Hydroxyhexanoic acid

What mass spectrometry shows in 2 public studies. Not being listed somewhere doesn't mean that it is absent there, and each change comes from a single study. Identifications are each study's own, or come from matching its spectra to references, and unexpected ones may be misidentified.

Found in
  macrophages (Mus musculus) | 1 study
  cultured cells (Trypanosoma brucei brucei) | 1 study

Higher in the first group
  MIPS15 (1 µM, 5 h) vs DMSO — cultured bloodstream-form Trypanosoma brucei brucei strain 427 cells — 3.1x (n=4)